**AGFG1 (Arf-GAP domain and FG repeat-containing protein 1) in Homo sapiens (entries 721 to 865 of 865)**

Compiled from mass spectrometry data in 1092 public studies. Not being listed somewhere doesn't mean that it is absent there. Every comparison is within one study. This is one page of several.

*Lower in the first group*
HA-tagged Orf9b expression vs mock, in TOM70 knockdown cells, in human HEK293 cells grown on galactose medium: quantified only in KD mock (n=4)
day 20 of HC3X differentiation vs day 0 undifferentiated, in human induced pluripotent stem cells undergoing hepatogenic differentiation: 1.8x (n=4)
day 6 vs day 0 of neuronal differentiation, in H9 human embryonic stem cells differentiating into induced neurons by NGN2 induction: 1.5x (n=2)
day 8 vs day 0 of neuronal differentiation, in H9 human embryonic stem cells differentiating into induced neurons by NGN2 induction: 1.4x (n=2)
day 10 vs day 0 of neuronal differentiation, in H9 human embryonic stem cells differentiating into induced neurons by NGN2 induction: 1.4x (n=2)
day 12 vs day 0 of neuronal differentiation, in H9 human embryonic stem cells differentiating into induced neurons by NGN2 induction: 1.5x (n=2)
day 5 vs day 3 of doxycycline-induced NGN3 differentiation, in human NGN3-inducible iPSC-derived neurons (NGN3m line) differentiated in culture: 1.7x (n=3)
day 7 of differentiation vs day 0 iPSCs, in human Ff-I01 iPSCs differentiated into hepatocyte-like cells in 2D culture: 1.4x (n=3)
day 9 of differentiation vs day 0 iPSCs, in human Ff-I01 iPSCs differentiated into hepatocyte-like cells in 2D culture: 1.6x (n=3)
day 11 of differentiation vs day 0 iPSCs, in human Ff-I01 iPSCs differentiated into hepatocyte-like cells in 2D culture: 1.5x (n=3)
day 13 of differentiation vs day 0 iPSCs, in human Ff-I01 iPSCs differentiated into hepatocyte-like cells in 2D culture: 1.5x (n=3); this study has 2 more such comparisons
chronic BRAF-inhibitor resistant vs parental, both DMSO-treated, in human K029A melanoma cells: 2.5x (n=3)
LNCaP prostate cancer cells vs benign RWPE-1 cells, both in MEM, in human LNCaP prostate cancer cells vs human RWPE-1 benign prostate epithelial cells: 2.1x (n=3)
Semliki Forest virus infection vs mock, in human THP-1 cells: 2.3x (n=4)
H2O2 (20 min) vs untreated, in chromatin fraction of human U2OS cells: 2x (n=4)
reconditioning with whole blood vs decellularized, in tissue-engineered human veins: 1.3x (n=15)

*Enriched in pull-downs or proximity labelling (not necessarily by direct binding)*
mycBirA*-Rab11a vs mycBirA* alone, in streptavidin pull-downs from human A2780 ovarian cancer cells expressing mycBirA*: 2.3x (n=4)
epsin 1-TurboID vs GFP-TurboID, both uninfected, in streptavidin pull-downs of biotinylated proteins from human A549 cells expressing epsin 1-v5-TurboID vs streptavidin pull-downs of biotinylated proteins from human A549 cells expressing GFP-v5-TurboID: 5.1x (n=3)
epsin 1-TurboID vs GFP-TurboID, both infected with influenza A virus, in streptavidin pull-downs of biotinylated proteins from human A549 cells expressing epsin 1-v5-TurboID vs streptavidin pull-downs of biotinylated proteins from human A549 cells expressing GFP-v5-TurboID: 6.9x (n=3)
TMEM98-BirA* pull-down vs BirA* alone, in streptavidin pull-downs of biotinylated proteins from human ARPE-19 cells stably expressing BirA* fusions: 2x (n=3)
TurboID-KCNK3 pull-down vs YFP or empty-vector control, in streptavidin pull-downs of biotinylated proteins from human cells expressing TurboID constructs: 5.1x (n=4)
C-terminally tagged ULK1 proximity labeling vs HA-miniTURBO-GFP, in miniTURBO proximity-labeling pull-downs from human cells stably expressing HA-miniTURBO constructs: 2.7x (n=3)
biotin labeling vs no biotin, both after bafilomycin A1 pretreatment, in streptavidin pull-downs from human cells expressing miniTurbo-OPTN-GFP: 4.6x (n=4)
TurboID-PARP7 pull-down vs parental cells without TurboID, in streptavidin pull-downs of biotinylated proteins from human HAP1 cells: quantified only in TurboID-PARP7 (n=3)
TOM20-miniTurbo BioID vs CPT1A-miniTurbo BioID control, in streptavidin pull-downs of biotinylated proteins from human HCT116 cells expressing endogenous miniTurbo fusions: 3.7x (n=2)
BirA*-FLAG-HDLBP induced (doxycycline) vs uninduced, both with biotin, in streptavidin pull-downs of biotinylated proteins from human HEK293 Flp-In T-REx cells carrying BirA*-FLAG-HDLBP: quantified only in HDLBP BioID (n=2)
APEX2-CFTR WT pull-down vs non-transfected cells, in streptavidin pull-downs of biotinylated proteins from human HEK293 cells: quantified only in APEX2-CFTR WT (n=3)
TurboID-SCAPER pull-down vs untagged cells, both with combretastatin A4, in streptavidin pull-downs of biotinylated proteins from human Flp-In T-REx HEK293 cells: quantified only in SCAPER CA4 (n=2)
HA-miniTurboID-DPP9 pull-down vs DPP9 knockout cells without bait, in streptavidin pull-downs of biotinylated proteins from human HEK293 DPP9 knockout Flp-In T-REx cells: quantified only in mTB-DPP9 bait (n=3)
GlcNAz labeling vs no GlcNAz, in GlcNAz click-chemistry pull-downs from human HEK293T cells: 11x (n=3)
organic solvent extraction of cross-linked nucleic acid-protein complexes vs total cell lysate, in human 293T cells: 4.5x (n=3)
miniTurbo-CSNK1G1 (30 min biotin) vs miniTurbo-V5 alone (60 min biotin), in streptavidin pull-downs from human HEK293T cells: quantified only in CK1γ1 bait (n=3)
miniTurbo-CSNK1G2 (30 min biotin) vs miniTurbo-V5 alone (60 min biotin), in streptavidin pull-downs from human HEK293T cells: quantified only in CK1γ2 bait (n=3)
miniTurbo-CSNK1G3 (30 min biotin) vs miniTurbo-V5 alone (60 min biotin), in streptavidin pull-downs from human HEK293T cells: quantified only in CK1γ3 bait (n=3)
APEX2-HspB2 with equimolar HspB3 vs APEX2-NLS control, in streptavidin pull-downs of biotinylated proteins from human HEK293T cells: 3.4x (n=2)
ZNF746 miniTurbo pull-down (DMSO) vs NLS-miniTurbo control, in streptavidin pull-downs of biotinylated proteins from human HEK293T cells expressing miniTurbo fusions: 3.7x (n=3)
TurboID::SQSTM1 pull-down vs TurboID alone, in streptavidin pull-downs of biotinylated proteins from human HEK-293T cells transduced with lentiviral constructs: 5x (n=4)
split TurboID tau repeat domain proximity labeling vs mock transfection, in streptavidin pull-downs of biotinylated proteins from human HEK293T cells: quantified only in split TurboID TauRD (n=6)
Kv1.3-TurboID fusion pull-down vs non-TurboID control pull-down, in streptavidin pull-downs of biotinylated proteins from human Jurkat T cells: quantified only in Kv1.3-TurboID (n=3)
BirA-TAZ pull-down vs BirA empty, in streptavidin BioID pull-downs from human LX-2 hepatic stellate cells: 2.2x (n=3)
ERα pull-down vs IgG, both DMSO-treated, in RIME pull-downs from human MCF-7 cells: quantified only in ER DMSO (n=4)
ERα pull-down vs IgG, both dTRIM24-treated, in RIME pull-downs from human MCF-7 cells: quantified only in ER dTRIM24 (n=4)
anti-ER pull-down vs rabbit IgG, both DMSO-treated, in RIME pull-downs from human MCF7 cells: quantified only in ER DMSO (n=4)
IFNAR1-TurboID vs Lyn11-GFP-TurboID, no IFN-α2, in streptavidin pull-downs of biotinylated proteins from human MRC-5/hTERT lung fibroblasts expressing TurboID fusions: 7.4x (n=2)
IFNAR1-TurboID vs Lyn11-GFP-TurboID, both with IFN-α2 for 20 min, in streptavidin pull-downs of biotinylated proteins from human MRC-5/hTERT lung fibroblasts expressing TurboID fusions: 10x (n=3)
IFNAR1-TurboID vs Lyn11-GFP-TurboID, both with IFN-α2 for 60 min, in streptavidin pull-downs of biotinylated proteins from human MRC-5/hTERT lung fibroblasts expressing TurboID fusions: 9.6x (n=3)
Ac4GalNAz-labelled pull-down vs vehicle (DMSO) pull-down, in streptavidin pull-downs of newly synthesized extracellular matrix proteins from human NCI-H358 lung carcinoma cells grown in decellularized rat lung scaffolds: quantified only in scaffold Ac4GalNAz (n=3)
TurboID-CSN5 with biotin vs without biotin, in streptavidin pull-downs from human RPMI8226 cells expressing TurboID-CSN5: 3.1x (n=3)
myc-BirA*-TLE3 proximity labelling vs myc-BirA* alone, in streptavidin pull-downs from human U2OS cells expressing myc-BirA* constructs: 2.5x (n=2)
MX2-TurboID fusion vs TurboID released from MX2 (T2A control), no interferon, in streptavidin pull-downs of biotinylated proteins from human U87-MG cells expressing doxycycline-induced MX2 constructs with TurboID: 2x (n=4)
MX2-TurboID fusion vs TurboID released from MX2 (T2A control), both infected with HSV-1, in streptavidin pull-downs of biotinylated proteins from human U87-MG cells expressing doxycycline-induced MX2 constructs with TurboID: 2.2x (n=4)

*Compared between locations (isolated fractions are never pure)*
late vs early endosomes, infected without amphotericin B, in Homo sapiens A549 cells: 2.1x lower (n=3)
density fraction 4 (endo-lysosomal-enriched EVs) vs fraction 1 (plasma membrane-enriched EVs), in extracellular vesicles isolated by density gradient from postmortem brain tissue of individuals with Alzheimer's disease: 2.2x higher (n=8)
density fraction 8 vs fraction 1, in extracellular vesicles isolated by density gradient from postmortem brain tissue of individuals with Alzheimer's disease: 3.1x higher (n=5)
nucleus vs cytosol, resting cells, in Homo sapiens CD4+ T cells: 3.1x lower (n=3)
membrane/organelle fraction vs cytosol, resting cells, in Homo sapiens CD4+ T cells: 1.9x lower (n=3)
nuclear vs cytoplasmic fraction, mock-infected, in Homo sapiens foreskin fibroblasts: 2.9x lower (n=3)
Huh-7 Lunet hepatoma cells vs HEK293 cells, in Homo sapiens: 2.8x higher (n=4)
KURAMOCHI vs CAOV3 cells, in Homo sapiens: 1.7x lower (n=6)
liver sinusoidal endothelial cells vs hepatocytes, in Homo sapiens: 2.8x higher (n=3)
monocytes vs CD8+ T cells, in Homo sapiens: 2.8x higher (n=4)
nucleus vs whole cell input, in human neural stem cells: 1.7x lower (n=4)
nucleus vs cytosol, in human neural stem cells: 1.8x lower (n=4)
PC3 vs 22RV1 cells, both vehicle controls in full medium, in Homo sapiens: 1.6x lower (n=2)
RKO cells vs iPSCs, in Homo sapiens: 1.5x lower (n=3)
skull vs pelvis, in Homo sapiens: 1.8x lower (n=15)
extracellular vesicles vs whole cell lysate, in Homo sapiens trophectoderm stem cells: 2.4x lower (n=6)

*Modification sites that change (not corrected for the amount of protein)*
K12 acetylation (P52594): HDAC3 knockout with catalytically inactive HDAC3 vs wild type, in human HAP1 cells: 1.6x higher (n=3)
S162 phosphorylation (P52594): 30 min anti-IgM stimulation vs unstimulated, both with DMSO solvent, in human BL-2 Burkitt lymphoma cells: 2.7x higher (n=2)
S162 phosphorylation (P52594): 10% serum (10 min) vs untreated, in human cardiac myocytes (HCM) in culture: 4.7x higher (n=4)
S162 phosphorylation (P52594): 10% serum (10 min) vs untreated, in human DLD-1 cells: 8.6x higher (n=4)
S162 phosphorylation (P52594): 10% serum (10 min) vs untreated, in human HaCaT cells: 14x higher (n=4)
S162 phosphorylation (P52594): Salmonella infection (30 min) vs uninfected, in human HCT116 cells: 1.7x higher (n=3)
S162 phosphorylation (P52594): Salmonella infection (2 h) vs uninfected, in human HCT116 cells: 1.9x higher (n=3)
S162 phosphorylation (P52594): 10% serum (10 min) vs untreated, in human ML-1 cells: 10x higher (n=4)
S167 phosphorylation (P52594): 10% serum (10 min) vs untreated, in human cardiac myocytes (HCM) in culture: 1.6x lower (n=4)
S167 phosphorylation (P52594): orthochromatic stage vs polychromatophilic stage, in FACS-sorted erythroid cells from in vitro differentiation of human CD34+ hematopoietic stem and progenitor cells: 1.8x higher (n=4)
S167 phosphorylation (P52594): vvDD-IL2 vaccinia virus infection vs mock, in human PANC-1 pancreatic carcinoma cells: 1.4x lower (n=4)
S167 phosphorylation (P52594): DYRK1B-SFB overexpression (doxycycline, 36 h) vs DYRK1B control line, in human RPE1 epithelial cells: 1.8x higher (n=2)
S179 phosphorylation (P52594): 2 µM rosiglitazone vs solvent control, in differentiated human SGBS adipocytes at day 12: 2x lower (n=4)
S179 phosphorylation (P52594): differentiated adipocytes (solvent) vs preadipocytes, in differentiated human SGBS adipocytes at day 12 vs human SGBS preadipocytes: 4.4x higher (n=4)
S181 phosphorylation (P52594): SARS-CoV-2 infection (24 h) vs mock, in human A549-ACE2 cells: 1.8x lower (n=3)
S181 phosphorylation (P52594): 30 min anti-IgM stimulation vs unstimulated, both with DMSO solvent, in human BL-2 Burkitt lymphoma cells: 1.7x lower (n=2)
S181 phosphorylation (P52594): hydrocortisone (2.75 µM, 48 h) vs vehicle, in human H1944 lung adenocarcinoma cells grown after hormone deprivation: 2.6x higher (n=3)
S181 phosphorylation (P52594): 14H SGK inhibitor vs DMSO, both with IGF1, in human HEK293 cells: 2.3x lower (n=3)
S181 phosphorylation (P52594): monkeypox virus infection (12 h) vs mock, in human foreskin fibroblast HFF-1 cells: 1.9x lower (n=5)
S181 phosphorylation (P52594): monkeypox virus infection (24 h) vs mock, in human foreskin fibroblast HFF-1 cells: 1.6x lower (n=5)
S181 phosphorylation (P52594): 10% serum (10 min) vs untreated, in human MIA PaCa-2 cells: 1.7x lower (n=4)
S181 phosphorylation (P52594): ZNF217 knockout vs wild type, in human RC-K8 lymphoma cell clones: 2.3x higher (n=4)
S181 phosphorylation (P52594): USP7 inhibitor (2 h) vs untreated, in human retinal pigment epithelial cells: 2.5x lower (n=3)
S181 phosphorylation (P52594): USP7 inhibitor (4 h) vs untreated, in human retinal pigment epithelial cells: 2.4x lower (n=2)
S181 phosphorylation (P52594): DYRK1A(WT)-SFB overexpression vs parental, in human RPE-1 retinal pigment epithelial cells: 1.3x lower (n=4)
S181 phosphorylation (P52594): 2 µM rosiglitazone vs solvent control, in differentiated human SGBS adipocytes at day 12: 1.7x lower (n=4)
S181 phosphorylation (P52594): SCF (8 min) vs untreated, in human skin-derived mast cells cultured from skin: 3.4x lower (n=3)
S181 phosphorylation (P52594): lipid-tethered Siglec-9 glycopolypeptide vs vehicle, both with LPS for 5 min, in CMAS knockout THP-1 macrophages stimulated with LPS: 1.9x lower (n=3)
S293 phosphorylation (P52594): 10% serum (10 min) vs untreated, in human DLD-1 cells: 2.1x higher (n=4)
S293 phosphorylation (P52594): Salmonella infection (30 min) vs uninfected, in human HCT116 cells: 3.8x higher (n=3)
S293 phosphorylation (P52594): Salmonella infection (2 h) vs uninfected, in human HCT116 cells: 1.9x higher (n=3)
S293 phosphorylation (P52594): Salmonella infection for 2 h vs 30 min, in human HCT116 cells: 1.9x lower (n=3)
S293 phosphorylation (P52594): tamoxifen-resistant (TAMR) vs parental, both serum-starved and unstimulated, in human MCF7 breast cancer cells: 6.8x higher (n=3)
S293 phosphorylation (P52594): 10% serum (10 min) vs untreated, in human MIA PaCa-2 cells: 2.3x higher (n=4)
S293 phosphorylation (P52594): z-VAD-FMK added to carfilzomib vs carfilzomib alone, in human MM.1S multiple myeloma cells: 5.1x lower (n=3)
S293 phosphorylation (P52594): differentiated adipocytes (solvent) vs preadipocytes, in differentiated human SGBS adipocytes at day 12 vs human SGBS preadipocytes: 2.1x lower (n=4)
S302 phosphorylation (P52594): 30 min anti-IgM stimulation vs unstimulated, both with DMSO solvent, in human BL-2 Burkitt lymphoma cells: 1.9x higher (n=2)
S362 phosphorylation (P52594): 10% serum (10 min) vs untreated, in human cardiac myocytes (HCM) in culture: 15x higher (n=4)
S362 phosphorylation (P52594): VEGFA (5 min) vs untreated, in human coronary artery endothelial cells in culture: quantified only in VEGFA 5 min (n=4)
S362 phosphorylation (P52594): VEGFA (15 min) vs untreated, in human coronary artery endothelial cells in culture: quantified only in VEGFA 15 min (n=4)
S362 phosphorylation (P52594): 10% serum (10 min) vs untreated, in human DLD-1 cells: 17x higher (n=4)
S362 phosphorylation (P52594): 10% serum (10 min) vs untreated, in human HaCaT cells: 16x higher (n=4)
S362 phosphorylation (P52594): 10% serum (10 min) vs untreated, in human ML-1 cells: 110x higher (n=4)
S362 phosphorylation (P52594): 2 µM rosiglitazone vs solvent control, in differentiated human SGBS adipocytes at day 12: quantified only in rosiglitazone (n=4)
S362 phosphorylation (P52594): SCF (8 min) vs untreated, in human skin-derived mast cells cultured from skin: quantified only in SCF 8 min (n=3)
S362 phosphorylation (P52594): SCF (8 min) vs untreated, in human skin-derived mast cells cultured from foreskin tissue: quantified only in SCF 8 min (n=3)
S367 phosphorylation (P52594): 10% serum (10 min) vs untreated, in human MIA PaCa-2 cells: 16x higher (n=4)
T170 phosphorylation (P52594): 30 min anti-IgM stimulation vs unstimulated, both with DMSO solvent, in human BL-2 Burkitt lymphoma cells: 1.7x lower (n=2)
T170 phosphorylation (P52594): 14H SGK inhibitor vs DMSO, both with IGF1, in human HEK293 cells: 1.7x lower (n=3)
T177 phosphorylation (P52594): SARS-CoV-2 infection (24 h) vs mock, in human A549-ACE2 cells: 2x lower (n=3)
T177 phosphorylation (P52594): 30 min anti-IgM stimulation vs unstimulated, both with DMSO solvent, in human BL-2 Burkitt lymphoma cells: 1.9x lower (n=2)
T177 phosphorylation (P52594): CRP-XL (10 µg/ml, 5 min) vs resting, in washed blood platelets from healthy adult volunteers: 7.7x lower (n=5)
T177 phosphorylation (P52594): 10% serum (10 min) vs untreated, in human cardiac myocytes (HCM) in culture: 200x lower (n=4)
T177 phosphorylation (P52594): 10% serum (10 min) vs untreated, in human DLD-1 cells: 11x lower (n=4)
T177 phosphorylation (P52594): MRTX1257 (24 h) vs DMSO, in human NCI-H358 lung cancer cells: 1.4x higher (n=4)
T177 phosphorylation (P52594): 10% serum (10 min) vs untreated, in human HaCaT cells: 5.1x lower (n=4)
T177 phosphorylation (P52594): advanced heart failure vs non-failing control, in left ventricle myocardium of adult humans: 2.3x lower (n=8)
T177 phosphorylation (P52594): monkeypox virus infection (12 h) vs mock, in human foreskin fibroblast HFF-1 cells: 2.1x lower (n=5)
T177 phosphorylation (P52594): monkeypox virus infection (24 h) vs mock, in human foreskin fibroblast HFF-1 cells: 1.7x lower (n=5)
T177 phosphorylation (P52594): calcium ionophore-derived EVs (30 min) vs PBS, in human HMEC-1 microvascular endothelial cells: 2.2x lower (n=3)
T177 phosphorylation (P52594): 10% serum (10 min) vs untreated, in human MIA PaCa-2 cells: 280x lower (n=4)
T177 phosphorylation (P52594): 10% serum (10 min) vs untreated, in human ML-1 cells: 2.3x lower (n=4)
T177 phosphorylation (P52594): cisplatin for 24 h vs untreated, V5 control cells, in human OVCAR5 ovarian cancer cells: 2.5x higher (n=4)
T177 phosphorylation (P52594): cisplatin for 24 h vs untreated, V5-CT45 cells, in human OVCAR5 ovarian cancer cells: 5.3x higher (n=4)
T177 phosphorylation (P52594): vvDD-IL2 vaccinia virus infection vs mock, in human PANC-1 pancreatic carcinoma cells: 1.3x lower (n=4)
T177 phosphorylation (P52594): okadaic acid vs untreated, in human retinal pigment epithelial cells: 2.1x higher (n=3)
T177 phosphorylation (P52594): DYRK1B-SFB overexpression (doxycycline, 36 h) vs DYRK1B control line, in human RPE1 epithelial cells: 1.3x lower (n=2)
T177 phosphorylation (P52594): DYRK1A(WT)-SFB overexpression vs parental, in human RPE-1 retinal pigment epithelial cells: 2x lower (n=4)
T177 phosphorylation (P52594): kinase-dead DYRK1A(K188R)-SFB vs wild-type DYRK1A-SFB overexpression, in human RPE-1 retinal pigment epithelial cells: 1.5x higher (n=4)
T177 phosphorylation (P52594): 2 µM rosiglitazone vs solvent control, in differentiated human SGBS adipocytes at day 12: 1.8x lower (n=4)
T177 phosphorylation (P52594): differentiated adipocytes (solvent) vs preadipocytes, in differentiated human SGBS adipocytes at day 12 vs human SGBS preadipocytes: 4x higher (n=4)
T177 phosphorylation (P52594): MRTX1257 (72 h) vs DMSO, in human SW837 colorectal cancer cells: 1.5x higher (n=4)
T323 phosphorylation (P52594): 2 µM rosiglitazone vs solvent control, in differentiated human SGBS adipocytes at day 12: 2.6x higher (n=4)
T351 phosphorylation (P52594): 10% serum (10 min) vs untreated, in human DLD-1 cells: 6x lower (n=4)
Y327 phosphorylation (P52594): 30 min anti-IgM stimulation vs unstimulated, both with DMSO solvent, in human BL-2 Burkitt lymphoma cells: 1.5x higher (n=2)
Y327 phosphorylation (P52594): orthochromatic stage vs polychromatophilic stage, in FACS-sorted erythroid cells from in vitro differentiation of human CD34+ hematopoietic stem and progenitor cells: 3.8x higher (n=4)
Y327 phosphorylation (P52594): osimertinib-resistant AZR3 vs sensitive parental, both DMSO-treated, in human H1975 lung adenocarcinoma cells: 2.5x higher (n=3)
Y327 phosphorylation (P52594): osimertinib-resistant AZR4 vs sensitive parental, both DMSO-treated, in human H1975 lung adenocarcinoma cells: 2.1x higher (n=3)